CPN2, Carboxypeptidase N subunit 2, Homo sapiens [P22792]

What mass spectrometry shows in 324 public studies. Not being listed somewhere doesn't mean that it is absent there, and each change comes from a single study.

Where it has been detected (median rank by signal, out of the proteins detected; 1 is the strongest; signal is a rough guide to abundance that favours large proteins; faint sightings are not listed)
  surgical drain fluid [#140 of 1700 (1 study)]
  IVF culture medium [#33 of 88 (1 study)]
  exhaled breath condensate [#77 of 270 (1 study)]
  drain fluid [#190 of 1500 (1 study)]
  blood plasma [#110 of 320 (73 studies, middle half 97 to 120)]
  follicular fluid [#150 of 590 (2 studies, 130 to 170)]
  blood serum [#110 of 320 (34 studies, middle half 89 to 130)]
  blood plasma (Homo sapiens with Severe acute respiratory syndrome coronavirus 2) [#110 of 290 (1 study)]
  urine [#180 of 810 (14 studies, middle half 140 to 270)]
  mural thrombus [#270 of 1700 (1 study)]
  synovial fluid [#120 of 310 (3 studies, 97 to 120)]
  outer annulus fibrosus [#280 of 1500 (1 study)]
  gingival crevicular fluid (Homo sapiens with microbial community) [#360 of 2500 (1 study)]
  exhaled breath condensate (Homo sapiens with Mycobacterium tuberculosis) [#110 of 240 (1 study)]
  platelet-rich fibrin [#100 of 180 (1 study)]
  wound fluid [#210 of 750 (1 study)]
  lymph node perfusate [#300 of 1500 (1 study)]
  cardiac microtissues [#550 of 2800 (1 study)]
  gingival crevicular fluid [#320 of 880 (1 study)]
  cerebral thrombus [#260 of 530 (1 study)]
  cerebrospinal fluid [#360 of 1000 (17 studies, middle half 300 to 490)]
  blood [#310 of 760 (2 studies, 250 to 380)]
  inner annulus fibrosus [#360 of 970 (1 study)]
  mitral valve [#670 of 3000 (1 study)]
  bile [#560 of 2000 (2 studies, 260 to 860)]
  aortic valve [#810 of 3800 (1 study)]
  amniotic fluid [#550 of 1700 (2 studies, 490 to 620)]
  carotid atherosclerotic plaque [#900 of 4400 (1 study)]
  bronchoalveolar lavage fluid [#590 of 1900 (4 studies, 430 to 1300)]
  aqueous humor [#460 of 1100 (3 studies, 410 to 660)]
  vitreous humor [#370 of 640 (3 studies, 370 to 420)]
  sonicate fluid [#710 of 1900 (2 studies, 340 to 1100)]
  dermal interstitial fluid [#530 of 900 (1 study)]
  ovary [#870 of 2300 (1 study)]
  visceral adipose tissue [#730 of 1600 (1 study)]
  nasal secretions [#710 of 1400 (1 study)]
  skull [#1300 of 4200 (2 studies, 890 to 1600)]
  uterine fluid [#980 of 2400 (1 study)]
  synovial membrane [#1700 of 7000 (1 study)]
  breast [#1900 of 6600 (2 studies, 1700 to 2100)]
  femoral artery [#1400 of 3600 (1 study)]
  soleus muscle [#1800 of 5800 (1 study)]
  tear fluid [#1300 of 3100 (3 studies, 880 to 1600)]
  hepatocyte spheroids [#1500 of 3700 (1 study)]
  lung [#2200 of 7300 (4 studies, 1400 to 4700)]
  thrombus [#1100 of 1800 (2 studies, 840 to 1400)]
  olfactory mucosa [#1500 of 3300 (1 study)]
  carotid artery [#1200 of 2200 (1 study)]
  vertebra [#2100 of 5700 (1 study)]
  ECRF24 cells [#1600 of 3300 (1 study)]
  meninges [#1400 of 2400 (1 study)]
  skull bone marrow [#1900 of 4300 (1 study)]
  left ventricle myocardium [#1600 of 2800 (1 study)]
  skin [#1900 of 3400 (7 studies, 1100 to 2800)]
  kidney tubulointerstitium [#2600 of 6800 (1 study)]
  thoracic aorta [#2600 of 6800 (1 study)]
  pleura [#2400 of 5500 (1 study)]
  colon mucosa [#1800 of 3000 (1 study)]
  anterior lens capsule [#2500 of 5500 (1 study)]
  hepatocytes [#2400 of 5100 (1 study)]
  metastatic pancreatic ductal adenocarcinoma tumor [#2900 of 7000 (1 study)]
  colon [#2300 of 4400 (2 studies, 1000 to 3700)]
  subcutaneous adipose tissue [#2200 of 3900 (3 studies, 920 to 2700)]
  liver [#2800 of 5800 (8 studies, middle half 2500 to 3300)]
  vertebra bone marrow [#2800 of 5400 (1 study)]
  liver metastasis [#3200 of 7000 (1 study)]
  myocardium [#3000 of 6000 (1 study)]
  kidney [#2600 of 4500 (1 study)]
  pancreatic tumor [#3600 of 8200 (2 studies, 2700 to 4500)]
  pancreatic stroma [#2900 of 5300 (1 study)]
  naive T cells [#3000 of 5400 (1 study)]
  pelvis [#3100 of 5400 (1 study)]
  ovarian tumor [#3700 of 7700 (2 studies, 3500 to 3900)]
  pelvis bone marrow [#3100 of 5500 (1 study)]
  primary hepatocytes [#3100 of 5400 (2 studies, 2700 to 3500)]
  right atrial appendage [#2800 of 3900 (1 study)]
  right atrium [#3200 of 5200 (2 studies, 3100 to 3300)]
  urinary bladder [#3000 of 4600 (1 study)]
  tumor [#3600 of 6200 (1 study)]
  melanoma [#3600 of 6100 (2 studies, 3400 to 3800)]
  colorectal tumor [#4800 of 10000 (1 study)]
  HepG2 cells [#4200 of 7700 (9 studies, middle half 3500 to 5600)]
  lung tumor [#4000 of 6800 (2 studies, 3900 to 4200)]
  left atrium [#3700 of 5300 (1 study)]
  breast tumor [#4500 of 6700 (1 study)]
  head and neck squamous cell carcinoma tumor [#5400 of 9200 (1 study)]
  medulloblastoma [#5300 of 7700 (2 studies, 5000 to 5700)]
  medulloblastoma tumor [#5800 of 8300 (1 study)]

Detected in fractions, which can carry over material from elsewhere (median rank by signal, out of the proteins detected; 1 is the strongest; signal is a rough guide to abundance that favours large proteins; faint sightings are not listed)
  blood plasma, depleted of abundant proteins [#65 of 550 (35 studies, middle half 57 to 74)]
  blood serum, depleted of abundant proteins [#68 of 580 (12 studies, middle half 62 to 72)]
  HepG2 cells, culture medium [#96 of 1100 (1 study)]
  blood plasma, depleted of abundant proteins (Homo sapiens with Salmonella enterica) [#55 of 350 (1 study)]
  blood plasma, perchloric acid-soluble fraction [#77 of 660 (1 study)]
  urine, extracellular vesicles [#120 of 1400 (6 studies, 18 to 320)]
  cord blood plasma, depleted of abundant proteins [#38 of 140 (1 study)]
  primary NK cells, extracellular vesicles [#140 of 1700 (1 study)]
  HepaRG cells, culture medium [#65 of 260 (1 study)]
  leukocyte- and platelet-rich fibrin, culture medium [#130 of 900 (1 study)]
  blood plasma, extracellular vesicles [#140 of 930 (5 studies, 51 to 400)]
  synovial fluid, depleted of abundant proteins [#93 of 350 (1 study)]
  blood, depleted of abundant proteins [#190 of 710 (1 study)]
  cerebrospinal fluid, depleted of abundant proteins [#320 of 1500 (2 studies, 220 to 430)]
  primary hepatocytes, culture medium [#260 of 870 (1 study)]
  engineered vascular tissue, ECM-enriched extract (guanidine) [#1500 of 7800 (1 study)]

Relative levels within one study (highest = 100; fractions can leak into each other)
  skull 100, vertebra 72, pelvis 36
  fractions of blood plasma: depleted of abundant proteins 100, whole 31, extracellular vesicles 29

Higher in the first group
  term vs second trimester gestation, in extracellular vesicles isolated from human amniotic fluid: 2.1-fold (n=6)
  active MSC-EV preparations vs platelet lysate EV control, in extracellular vesicles from conditioned medium of human bone marrow mesenchymal stromal cells vs extracellular vesicles prepared from unconditioned platelet lysate-supplemented culture medium: 1.7-fold (n=3)
  1% blood spike-in vs no blood, in cerebrospinal fluid from human donors: 3.6-fold (n=4)
  subarachnoid hemorrhage vs control, in cerebrospinal fluid from human patients: 3.1-fold (n=4)
  10 mM FAC vs untreated, in human Huh7 hepatoma cells: 1.6-fold (n=4)
  aneurysm tissue without thrombus vs control aorta, in infrarenal abdominal aorta tissue from human adults: 4.5-fold (n=5)
  day 13 of differentiation vs day 0 iPSCs, in human Ff-I01 iPSCs differentiated into hepatocyte-like cells in 2D culture: 8.2-fold (n=3)
  day 17 of differentiation vs day 0 iPSCs, in human Ff-I01 iPSCs differentiated into hepatocyte-like cells in 2D culture: 3.6-fold (n=2)
  day 21 of differentiation vs day 0 iPSCs, in human Ff-I01 iPSCs differentiated into hepatocyte-like cells in 2D culture: 3-fold (n=3)
  2 days after wounding vs 1 day after wounding, in full-thickness skin biopsies from leg wounds of healthy older adults: 1.8-fold (n=14)
  7 days after wounding vs 1 day after wounding, in full-thickness skin biopsies from leg wounds of healthy older adults: 1.6-fold (n=14)
  reconditioning with whole blood vs decellularized, in tissue-engineered human veins: 4.4-fold (n=15)

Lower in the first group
  adrenocortical tumour vs normal adrenal tissue, in adrenal gland tissue from children: 1.8-fold (n=32)
  triple-negative breast tumor vs matched adjacent non-tumor tissue, in surgically resected breast tissue from patients with triple-negative breast cancer: 4.5-fold (n=9)
  leakage vs no leakage on postoperative day 4, in postoperative abdominal drain fluid of patients after gastrointestinal surgery, postoperative day 4: 2.7-fold (n=8)
  5 µM tebufenpyrad (24 h) vs DMSO solvent control, in culture medium of differentiated human HepaRG cells: 1.7-fold (n=3)
  10 µM tebufenpyrad (24 h) vs DMSO solvent control, in culture medium of differentiated human HepaRG cells: 4.9-fold (n=3)
  10 µM tebufenpyrad vs DMSO solvent control, 8 h, in culture medium of differentiated human HepaRG cells: 2-fold (n=3)
  10 µM tebufenpyrad vs DMSO solvent control, 24 h, in culture medium of differentiated human HepaRG cells: 3.2-fold (n=3)
  acetaminophen vs DMSO vehicle, in human HepG2 hepatoma cells: 1.6-fold (n=3)
  MERS-CoV infection (24 h) vs mock, in human Huh7 hepatoma cells: 1.4-fold (n=3)
  lung tumor vs normal tumor-adjacent tissue, in lung tissue of non-small cell lung cancer patients: 1.7-fold (n=25)
  CKD stage 5 vs healthy controls, in urine of adult people: 4.1-fold (n=6)
  CKD stage 5 vs CKD stage 1, in urine of adult people: 2.2-fold (n=9)
  recipients 4 weeks after transplantation vs donors before transplantation, in urine of people in living kidney transplantation: 1.8-fold (n=23)

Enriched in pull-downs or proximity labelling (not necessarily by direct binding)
  streptolysin O pull-down vs GFP alone, undiluted plasma, in Strep-Tactin pull-downs from pooled human blood plasma: 2.4-fold (n=3, technical repeats)
  streptolysin O pull-down vs GFP alone, plasma diluted to 50%, in Strep-Tactin pull-downs from pooled human blood plasma: 2.1-fold (n=3, technical repeats)

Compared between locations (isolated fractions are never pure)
  EV-rich SEC fraction vs bulk protein SEC fraction, in Homo sapiens ascites: 9.7-fold lower (n=12)
  immune-enriched vs tumor-enriched cellular neighborhood, in archival FFPE triple-negative breast cancer tissue, laser-microdissected cellular neighborhoods: 7.1-fold higher (n=4)
  membrane/organelle fraction vs cytosol, resting cells, in Homo sapiens CD4+ T cells: 1.6-fold lower (n=3)
  cerebrospinal fluid vs blood plasma, medulloblastoma patients, in Homo sapiens extracellular vesicles: 3.9-fold lower (n=3)
  hepatic stellate cells vs hepatocytes, in Homo sapiens: quantified only in Hepatocytes (n=3)
  liver sinusoidal endothelial cells vs hepatocytes, in Homo sapiens: quantified only in Hepatocytes (n=3)
  skull vs pelvis, in Homo sapiens: 2.4-fold higher (n=15)
  synovial fluid vs blood plasma, in Homo sapiens: 1.5-fold lower (n=9)